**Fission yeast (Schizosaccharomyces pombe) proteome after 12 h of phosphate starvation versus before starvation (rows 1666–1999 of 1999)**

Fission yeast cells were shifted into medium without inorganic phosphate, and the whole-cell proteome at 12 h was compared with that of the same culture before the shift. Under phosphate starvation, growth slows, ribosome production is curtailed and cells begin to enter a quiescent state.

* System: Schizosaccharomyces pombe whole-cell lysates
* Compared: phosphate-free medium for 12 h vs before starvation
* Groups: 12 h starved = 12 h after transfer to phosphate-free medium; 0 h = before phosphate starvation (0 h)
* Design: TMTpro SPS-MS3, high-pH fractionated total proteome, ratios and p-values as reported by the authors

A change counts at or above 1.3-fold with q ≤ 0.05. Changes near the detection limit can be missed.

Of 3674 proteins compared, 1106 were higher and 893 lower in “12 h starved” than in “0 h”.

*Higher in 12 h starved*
* SPCC1620.12c – Putative GTPase-activating protein C1620.12c: 1.5×
* prz1 – Transcriptional regulator prz1: 1.5×
* tvp18 – Golgi apparatus membrane protein tvp18: 1.5×
* pyk1 – Pyruvate kinase: 1.5×
* ale1 – Lysophospholipid acyltransferase: 1.5×
* yop1 – Protein yop1: 1.5×
* och1 – Initiation-specific alpha-1,6-mannosyltransferase: 1.5×
* alp7 – Microtubule protein alp7: 1.5×
* gup1 – Membrane-bound O-acyltransferase gup1: 1.5×
* ppk23 – Serine/threonine-protein kinase ppk23: 1.5×
* ure1 – Urease: 1.5×
* cys12 – Cysteine synthase 2: 1.5×
* ptr3 – Ubiquitin-activating enzyme E1 1: 1.5×
* vcx1 – Vacuolar calcium ion transporter: 1.5×
* tal1 – Transaldolase: 1.5×
* tsf1 – Elongation factor Ts, mitochondrial: 1.5×
* SPBC119.12 – GRIP domain-containing protein C119.12: 1.5×
* syp1 – Cytoskeletal protein syp1: 1.5×
* SPCC1672.01 – Probable histidinol-phosphatase: 1.5×
* msh6 – DNA mismatch repair protein msh6: 1.5×
* SPCC16C4.10 – Probable 6-phosphogluconolactonase: 1.5×
* SPBC646.03 – Glutamyl-tRNA(Gln) amidotransferase subunit A, mitochondrial: 1.5×
* cdc123 – Translation initiation factor eIF2 assembly protein: 1.5×
* pob1 – Protein pob1: 1.5×
* tpi1 – Triosephosphate isomerase: 1.5×
* hxk1 – Hexokinase-1: 1.5×
* SPAC105.03c – Uncharacterized transcriptional regulatory protein C105.03c: 1.5×
* vph1 – V-type proton ATPase subunit a: 1.5×
* vps17 – Vacuolar protein sorting-associated protein 17: 1.5×
* SPAC926.06c – Uncharacterized leucine-rich repeat-containing protein C926.06c: 1.5×
* SPCC594.06c – Vacuolar morphogenesis protein 7 homolog: 1.5×
* vma7 – V-type proton ATPase subunit F: 1.5×
* sif1 – Sad1-interacting factor 1: 1.5×
* alg13 – UDP-N-acetylglucosamine transferase subunit alg13: 1.5×
* bun107 – UBP9-binding protein bun107: 1.4×
* sec71 – ADP-ribosylation factor guanine nucleotide-exchange factor sec71: 1.4×
* erg9 – Squalene synthase: 1.4×
* tyw3 – tRNA wybutosine-synthesizing protein 3: 1.4×
* ekc1 – Extragenic suppressor of kinetochore protein 1: 1.4×
* SPAC17H9.06c – Uncharacterized protein C17H9.06c: 1.4×
* SPCC1322.09 – Maintenance of telomere capping protein 1: 1.4×
* clc1 – Clathrin light chain: 1.4×
* mrpl24 – Large ribosomal subunit protein bL28m: 1.4×
* git7 – Glucose-insensitive transcription protein 7: 1.4×
* sec6 – Exocyst complex component sec6: 1.4×
* gas5 – 1,3-beta-glucanosyltransferase gas5: 1.4×
* saf5 – Splicing factor saf5: 1.4×
* iah1 – Isoamyl acetate-hydrolyzing esterase: 1.4×
* phb2 – Prohibitin-2: 1.4×
* vma5 – V-type proton ATPase subunit C: 1.4×
* pep7 – Vacuolar segregation protein pep7: 1.4×
* myo2 – Myosin type-2 heavy chain 1: 1.4×
* SPBC29A10.17 – Uncharacterized protein C29A10.17: 1.4×
* zng1 – Zinc-regulated GTPase metalloprotein activator 1: 1.4×
* SPCC74.02c – Cleavage and polyadenylation factor complex subunit C74.02c: 1.4×
* SPCC1442.02 – UPF0649 protein C1442.02: 1.4×
* pmi40 – Mannose-6-phosphate isomerase: 1.4×
* knd1 – Cullin-associated NEDD8-dissociated protein 1: 1.4×
* SPAC1F7.11c – Uncharacterized transcriptional regulatory protein C1F7.11c: 1.4×
* spt3 – SAGA complex subunit Spt3: 1.4×
* cdc15 – Cell division control protein 15: 1.4×
* sey1 – Protein sey1: 1.4×
* cfr1 – Cell fusion protein cfr1: 1.4×
* spn3 – Septin homolog spn3: 1.4×
* SPCC584.03c – RanBD1 domain-containing protein C584.03c: 1.4×
* vps35 – Vacuolar protein sorting-associated protein 35: 1.4×
* SPAPB17E12.14c – Probable 6-phosphofructo-2-kinase PB17E12.14c: 1.4×
* mug58 – Uncharacterized kinase mug58: 1.4×
* gmh3 – Alpha-1,2-galactosyltransferase gmh3: 1.4×
* mto2 – Gamma tubulin complex adapter mto2: 1.4×
* pep3 – Vacuolar membrane protein pep3: 1.4×
* SPBC211.03c – Uncharacterized protein C211.03: 1.4×
* ppk6 – Serine/threonine-protein kinase ppk6: 1.4×
* pis1 – CDP-diacylglycerol--inositol 3-phosphatidyltransferase: 1.4×
* atp10 – Probable mitochondrial ATPase complex subunit atp10: 1.4×
* mug57 – FAS1 domain-containing protein mug57: 1.4×
* SPAC16A10.03c – Pep5-like zinc finger protein C16A10.03c: 1.4×
* pku70 – ATP-dependent DNA helicase II subunit 1: 1.4×
* SPAC3H5.09c – UPF0648 protein C3H5.09c: 1.4×
* ucp10 – UBX domain-containing protein 10: 1.4×
* ptl2 – Triacylglycerol lipase ptl2: 1.4×
* lsd1 – Lysine-specific histone demethylase 1: 1.4×
* icp55 – Intermediate cleaving peptidase 55: 1.4×
* hmt1 – Heavy metal tolerance protein: 1.4×
* SPAC11E3.14 – Uncharacterized protein C11E3.14: 1.4×
* sds23 – Protein sds23/moc1: 1.4×
* vps901 – Vacuolar protein sorting-associated protein vps901: 1.4×
* pex13 – Peroxisomal membrane protein pex13: 1.4×
* SPBC16A3.12c – Probable lipase C16A3.12c: 1.4×
* rho3 – GTP-binding protein rho3: 1.4×
* chc1 – Probable clathrin heavy chain: 1.4×
* mug134 – mRNA stability protein mug134: 1.4×
* SPCC757.05c – Peptidase M20 domain-containing protein C757.05c: 1.4×
* pex11 – Peroxisomal biogenesis factor 11: 1.4×
* tsc1 – Tuberous sclerosis 1 protein homolog: 1.4×
* SPBC16E9.02c – CUE domain-containing protein 5: 1.4×
* SPCC14G10.01 – Uncharacterized protein C14G10.01: 1.4×
* pre3 – Probable proteasome subunit beta type-1: 1.4×
* hal4 – Serine/threonine-protein kinase hal4: 1.4×
* alp11 – Cell polarity protein alp11: 1.4×
* atg17 – Autophagy-related protein 17: 1.4×
* pet117 – Protein pet117, mitochondrial: 1.4×
* SPAC15A10.07 – Uncharacterized protein C15A10.07: 1.4×
* SPAC16A10.02 – Putative RNA polymerase II transcriptional coactivator: 1.4×
* SPBC1539.07c – Probable S-(hydroxymethyl)glutathione dehydrogenase 1: 1.4×
* SPAC12B10.10 – Uncharacterized protein C12B10.10: 1.4×
* atg9 – Autophagy-related protein 9: 1.4×
* bet4 – Geranylgeranyl transferase type-2 subunit alpha: 1.4×
* ump1 – Probable proteasome maturation factor ump1: 1.4×
* vts1 – Vacuolar protein sorting-associated protein vts1: 1.4×
* arc4 – Actin-related protein 2/3 complex subunit 4: 1.4×
* sco1 – Protein sco1: 1.4×
* cpp1 – Protein farnesyltransferase subunit beta: 1.4×
* snr1 – Small ribosomal subunit protein mS47: 1.4×
* SPCC1393.13 – Damage-control phosphatase SPCC1393.13: 1.4×
* nak1 – Serine/threonine-protein kinase nak1: 1.4×
* fim1 – Fimbrin: 1.4×
* SPCP31B10.05 – Probable tyrosyl-DNA phosphodiesterase: 1.4×
* SPAC12B10.01c – Probable ubiquitin fusion degradation protein C12B10.01c: 1.4×
* hxk2 – Hexokinase-2: 1.4×
* SPBC577.10 – Probable proteasome subunit beta type-7: 1.4×
* whi5 – Cell cycle transcriptional repressor whi5: 1.4×
* pup2 – Probable proteasome subunit alpha type-5: 1.4×
* SPAC222.13c – Probable 6-phosphofructo-2-kinase C222.13c: 1.4×
* ppe1 – Serine/threonine-protein phosphatase ppe1: 1.4×
* csn2 – COP9 signalosome complex subunit 2: 1.4×
* uch1 – Probable ubiquitin carboxyl-terminal hydrolase 1: 1.4×
* SPAC343.13 – Glutamyl-tRNA(Gln) amidotransferase subunit B, mitochondrial: 1.4×
* SPAC27E2.01 – Uncharacterized glycosyl hydrolase C27E2.01: 1.4×
* rrf1 – Putative ribosomal recycling factor, mitochondrial: 1.4×
* ubc14 – Ubiquitin-conjugating enzyme E2 14: 1.4×
* skp1 – Suppressor of kinetochore protein 1: 1.4×
* SPBC26H8.12 – Putative holocytochrome-c synthase: 1.4×
* SPCP31B10.02 – UPF0651 protein P31B10.02, mitochondrial: 1.4×
* SPAC1952.08c – Pyridoxamine 5'-phosphate oxidase C1952.08c homolog: 1.4×
* pck2 – Protein kinase C-like 2: 1.4×
* cdc48 – Cell division cycle protein 48: 1.4×
* SPBC776.07 – Mitochondrial acidic protein mam33: 1.4×
* lnp1 – Endoplasmic reticulum junction formation protein lunapark: 1.4×
* pup1 – Probable proteasome subunit beta type-2: 1.4×
* vti1 – Vesicle transport v-SNARE protein vti1: 1.4×
* uba5 – NEDD8-activating enzyme E1 regulatory subunit: 1.4×
* SPAC694.03 – Putative nicotinamide mononucleotide adenylyltransferase: 1.4×
* SPCC1840.07c – Uncharacterized protein C1840.07c: 1.4×
* clr3 – Histone deacetylase clr3: 1.4×
* SPAC7D4.05 – Putative uncharacterized hydrolase C7D4.05: 1.4×
* rga3 – Probable Rho-type GTPase-activating protein 3: 1.4×
* dsc1 – DSC E3 ubiquitin ligase complex subunit 1: 1.4×
* see1 – Protein-lysine N-methyltransferase efm4: 1.4×
* gsa1 – Glutathione synthetase large chain: 1.4×
* tho5 – THO complex subunit tho5: 1.4×
* cal1 – Calnexin homolog: 1.4×
* wis4 – MAP kinase kinase kinase wis4: 1.4×
* dnm1 – Dynamin-related protein dnm1: 1.4×
* let1 – 26S proteasome regulatory subunit 8 homolog: 1.4×
* SPCC320.05 – Probable sulfate permease C320.05: 1.4×
* res2 – Cell division cycle-related protein res2/pct1: 1.4×
* sec15 – Exocyst complex component sec15: 1.4×
* rad32 – Double-strand break repair protein rad32: 1.4×
* cti6 – Putative histone deacetylase complex subunit cti6: 1.4×
* zrt1 – Zinc-regulated transporter 1: 1.4×
* SPBC1709.19c – NifU-like protein C1709.19c: 1.4×
* end4 – Endocytosis protein end4: 1.4×
* kin1 – Protein kinase kin1: 1.4×
* pi047 – Adenosylhomocysteinase: 1.4×
* ell1 – RNA polymerase II elongation factor ell1: 1.4×
* trs120 – Transport protein particle subunit trs120: 1.4×
* spn4 – Septin homolog spn4: 1.4×
* txl1 – Thioredoxin-like protein 1: 1.4×
* cwf17 – Pre-mRNA-splicing factor cwf17: 1.4×
* sec16 – COPII coat assembly protein sec16: 1.4×
* sec9 – Protein transport protein sec9: 1.4×
* ypt2 – GTP-binding protein ypt2: 1.4×
* ypt1 – GTP-binding protein ypt1: 1.3×
* peg1 – Protein peg1: 1.3×
* erg32 – Delta(7)-sterol 5(6)-desaturase erg32: 1.3×
* ssp2 – SNF1-like protein kinase ssp2: 1.3×
* SPBC660.15 – Uncharacterized RNA-binding protein C660.15: 1.3×
* gma12 – Alpha-1,2-galactosyltransferase: 1.3×
* ykt6 – Synaptobrevin homolog ykt6: 1.3×
* sle1 – Eisosome protein sle1: 1.3×
* abo1 – ATPase histone chaperone abo1: 1.3×
* prp16 – Pre-mRNA-splicing factor ATP-dependent RNA helicase prp16: 1.3×
* SPAC8E11.04c – Acyl-protein thioesterase 1: 1.3×
* SPCC794.10 – Probable UTP--glucose-1-phosphate uridylyltransferase: 1.3×
* myo1 – Myosin-1: 1.3×
* SPBC1105.08 – Transmembrane 9 superfamily protein C1105.08: 1.3×
* shm2 – Serine hydroxymethyltransferase, mitochondrial: 1.3×
* sec2 – Rab guanine nucleotide exchange factor sec2: 1.3×
* hht1 – Histone H3.1/H3.2: 1.3×
* vps54 – Vacuolar protein sorting-associated protein 54: 1.3×
* png1 – Peptide-N(4)-(N-acetyl-beta-glucosaminyl)asparagine amidase: 1.3×
* hta1 – Histone H2A-alpha: 1.3×
* SPAC9G1.05 – Uncharacterized WD repeat-containing protein C9G1.05: 1.3×
* par1 – Serine/threonine-protein phosphatase 2A 56 kDa regulatory subunit delta 1 isoform: 1.3×
* prw1 – RbAp48-related WD40 repeat-containing protein prw1: 1.3×
* arp42 – SWI/SNF and RSC complexes subunit arp42: 1.3×
* ucp7 – UBA domain-containing protein 7: 1.3×
* vma3 – V-type proton ATPase subunit c: 1.3×
* sap1 – Switch-activating protein 1: 1.3×
* gtr1 – GTP-binding protein gtr1: 1.3×
* SPBC887.13c – Putative 3-oxoacyl-[acyl-carrier-protein] synthase, mitochondrial: 1.3×
* SPBC83.16c – Inclusion body clearance protein IML2: 1.3×
* SPAC1F3.05 – Probable ADP-ribosylation factor-binding protein C1F3.05: 1.3×
* bro1 – Vacuolar protein-sorting protein bro1: 1.3×
* nup211 – Nucleoporin nup211: 1.3×
* mef2 – Ribosome-releasing factor 2, mitochondrial: 1.3×
* ndc80 – Kinetochore protein ndc80: 1.3×
* mid1 – Anillin-related medial ring protein mid1: 1.3×
* SPCC830.10 – Inosine triphosphate pyrophosphatase: 1.3×
* ppk29 – Serine/threonine-protein kinase ppk29: 1.3×
* dlc1 – Dynein light chain Tctex-type: 1.3×
* pam1 – Probable proteasome subunit beta type-6: 1.3×
* are1 – Probable sterol O-acyltransferase 1: 1.3×
* coy1 – Protein CASP: 1.3×
* ubp10 – Probable mRNA-splicing protein ubp10: 1.3×
* tim21 – Mitochondrial import inner membrane translocase subunit tim21: 1.3×
* ubx4 – UBX domain-containing protein 4: 1.3×
* get4 – Golgi to ER traffic protein 4: 1.3×
* cof1 – Cofilin: 1.3×
* SPAC4F10.18 – Uncharacterized WD repeat-containing protein C4F10.18: 1.3×
* arp9 – SWI/SNF and RSC complexes subunit arp9: 1.3×
* tuf1 – Elongation factor Tu, mitochondrial: 1.3×
* SPBC1289.13c – Uncharacterized alpha-1,2-galactosyltransferase C1289.13c: 1.3×
* hob3 – Protein hob3: 1.3×
* SPBC21D10.11c – Probable cysteine desulfurase, mitochondrial: 1.3×
* SPCC1494.09c – Uncharacterized protein C1494.09c: 1.3×
* ase1 – Anaphase spindle elongation protein 1: 1.3×
* atp11 – Protein atp11, mitochondrial: 1.3×
* msd1 – Aspartate--tRNA ligase, mitochondrial: 1.3×
* cdc3 – Profilin: 1.3×
* arg11 – Protein arg11, mitochondrial: 1.3×
* argx – Probable argininosuccinate lyase: 1.3×
* tah18 – NADPH-dependent diflavin oxidoreductase 1: 1.3×
* SPBC530.08 – Uncharacterized transcriptional regulatory protein C530.08: 1.3×
* alg2 – Alpha-1,3/1,6-mannosyltransferase alg2: 1.3×
* coq12 – NAD reductase coq12: 1.3×
* dml1 – Protein dml1: 1.3×
* SPAC1D4.02c – Uncharacterized protein C1D4.02c: 1.3×
* dep1 – Transcriptional regulatory protein dep1: 1.3×
* SPBC19F5.03 – Uncharacterized protein C19F5.03: 1.3×
* SPBC12D12.05c – Uncharacterized mitochondrial carrier C12D12.05c: 1.3×
* pcm1 – mRNA cap guanine-N(7) methyltransferase: 1.3×
* sid1 – Serine/threonine-protein kinase sid1: 1.3×
* wss2 – DNA-dependent metalloprotease WSS1 homolog 2: 1.3×
* prp17 – Pre-mRNA-processing factor 17: 1.3×
* SPCC1672.11c – Probable cation-transporting ATPase C1672.11c: 1.3×
* gef2 – Rho guanine nucleotide exchange factor gef2: 1.3×
* coq10 – Coenzyme Q-binding protein coq10, mitochondrial: 1.3×
* SPCC1827.07c – Protein SYG1 homolog: 1.3×
* tnr3 – Thiamine pyrophosphokinase: 1.3×
* alg11 – GDP-Man:Man(3)GlcNAc(2)-PP-Dol alpha-1,2-mannosyltransferase: 1.3×
* csn1 – COP9 signalosome complex subunit 1: 1.3×
* tlg1 – t-SNARE affecting a late Golgi compartment protein 1: 1.3×
* erg26 – Sterol-4-alpha-carboxylate 3-dehydrogenase erg26, decarboxylating: 1.3×
* SPAC5H10.05c – Uncharacterized protein C5H10.05c: 1.3×
* klp3 – Kinesin-like protein 3: 1.3×
* SPBC1604.12 – Uncharacterized protein C1604.12: 1.3×
* cut3 – Structural maintenance of chromosomes protein 4: 1.3×
* pts1 – Probable proteasome subunit beta type-5: 1.3×
* SPAC16C9.04c – Putative general negative regulator of transcription C16C9.04c: 1.3×
* SPAC12G12.09 – Uncharacterized protein C12G12.09: 1.3×
* rsc1 – Chromatin structure-remodeling complex subunit rsc1: 1.3×
* tip20 – Protein transport protein tip20: 1.3×
* SPBC1773.04 – Putative uncharacterized oxidoreductase C1773.04: 1.3×
* cut7 – Kinesin-like protein cut7: 1.3×
* ppk30 – Serine/threonine-protein kinase ppk30: 1.3×
* ubp4 – Probable ubiquitin carboxyl-terminal hydrolase 4: 1.3×
* ptb1 – Geranylgeranyl transferase type-2 subunit beta: 1.3×
* SPAC2G11.09 – Calcium permeable stress-gated cation channel 1: 1.3×
* ret2 – Coatomer subunit delta: 1.3×
* SPAC1071.05 – Histidine protein methyltransferase 1: 1.3×
* taf5 – SAGA complex/transcription factor TFIID complex subunit Taf5: 1.3×

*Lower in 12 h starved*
* SPAC3A12.04c – Probable ribonuclease P protein subunit 3: 1.3×
* nrk1 – Nicotinamide riboside kinase: 1.3×
* dbp5 – ATP-dependent RNA helicase dbp5: 1.3×
* ada2 – SAGA complex subunit Ada2: 1.3×
* SPBC14C8.04 – Probable acetolactate synthase small subunit: 1.3×
* rhp14 – DNA repair protein rad14: 1.3×
* arg1 – Probable acetylornithine aminotransferase, mitochondrial: 1.3×
* SPCC306.02c – PRA1-like protein: 1.3×
* SPBC21C3.14c – Uncharacterized protein C21C3.14c: 1.3×
* SPAPB1A10.06c – Putative ATP-dependent RNA helicase PB1A10.06c: 1.3×
* cbr1 – NADH-cytochrome b5 reductase 1: 1.3×
* mra1 – Ribosomal RNA small subunit methyltransferase mra1: 1.3×
* ade6 – Phosphoribosylaminoimidazole carboxylase: 1.3×
* sec66 – Translocation protein sec66: 1.3×
* rpc2 – DNA-directed RNA polymerase III subunit RPC2: 1.3×
* mtf2 – Mitochondrial translation factor 2: 1.3×
* rrp6 – Exosome complex exonuclease rrp6: 1.3×
* ssc1 – Iron-sulfur cluster biogenesis chaperone, mitochondrial: 1.3×
* rpc82 – DNA-directed RNA polymerase III subunit rpc3: 1.3×
* swo1 – Heat shock protein 90 homolog: 1.3×
* noc3 – Nucleolar complex-associated protein 3: 1.3×
* SPCC126.11c – Uncharacterized RNA-binding protein C126.11c: 1.3×
* SPAC25B8.05 – Putative tRNA pseudouridine synthase C25B8.05: 1.3×
* def1 – RNA polymerase II degradation factor 1: 1.3×
* ucp12 – Putative ATP-dependent RNA helicase ucp12: 1.3×
* trm4a – Multisite-specific tRNA:(cytosine-C(5))-methyltransferase trm4a: 1.3×
* orc6 – Origin recognition complex subunit 6: 1.3×
* gdh1 – NADP-specific glutamate dehydrogenase: 1.3×
* imp1 – Importin subunit alpha-2: 1.3×
* aco2 – Aconitase-ribosomal protein bL21m fusion protein: 1.3×
* ubp12 – Probable ubiquitin carboxyl-terminal hydrolase 12: 1.3×
* rfc1 – Replication factor C subunit 1: 1.3×
* tom70 – Probable mitochondrial import receptor subunit tom70: 1.3×
* smg1 – Small nuclear ribonucleoprotein G: 1.3×
* hts1 – Histidine--tRNA ligase, mitochondrial: 1.3×
* elf1 – mRNA export factor elf1: 1.3×
* SPBC12C2.03c – Uncharacterized FAD-binding protein C12C2.03c: 1.3×
* fes1 – Hsp70 nucleotide exchange factor fes1: 1.3×
* ppc89 – Spindle pole body protein ppc89: 1.3×
* chr1 – Chitin synthase regulatory factor 1: 1.3×
* SPAC29A4.13 – Uncharacterized urease accessory protein UreF-like: 1.3×
* cwf15 – Pre-mRNA-splicing factor cwf15: 1.3×
* las1 – Pre-rRNA-processing protein las1: 1.3×
* rho1 – GTP-binding protein rho1: 1.3×
* SPBC16E9.10c – Uncharacterized AAA domain-containing protein C16E9.10c: 1.3×
* pro1 – Probable gamma-glutamyl phosphate reductase: 1.3×
* SPAC589.09 – CRAL-TRIO domain-containing protein C589.09, mitochondrial: 1.3×
* wrs1 – Tryptophan--tRNA ligase, cytoplasmic: 1.3×
* pof8 – La-related protein 7 homolog: 1.3×
* spt5 – Transcription elongation factor spt5: 1.3×
* SPBC106.12c – Uncharacterized RNA-binding protein C106.12c: 1.3×
* plh1 – Phospholipid:diacylglycerol acyltransferase: 1.3×
* mge1 – GrpE protein homolog, mitochondrial: 1.3×
* SPBC1677.03c – Threonine dehydratase, mitochondrial: 1.3×
* aps1 – Diphosphoinositol polyphosphate phosphohydrolase aps1: 1.3×
* SPBP16F5.06 – Uncharacterized RNA-binding protein P16F5.06: 1.3×
* lys12 – Homoisocitrate dehydrogenase: 1.3×
* pmm1 – Phosphomannomutase: 1.3×
* rga4 – Probable Rho-type GTPase-activating protein 4: 1.3×
* rpc25 – DNA-directed RNA polymerase III subunit rpc8: 1.3×
* dph5 – Diphthine methyl ester synthase: 1.3×